== rnaseh2b (Ribonuclease H2 subunit B) in Danio rerio ==

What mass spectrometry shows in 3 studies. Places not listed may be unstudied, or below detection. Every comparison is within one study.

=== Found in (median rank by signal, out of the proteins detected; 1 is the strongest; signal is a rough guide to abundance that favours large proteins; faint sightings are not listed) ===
- sperm [no. 2100 of 4700 (1 study)]
- embryo [no. 4200 of 7700 (1 study)]
- larval trunk [no. 4100 of 6800 (1 study)]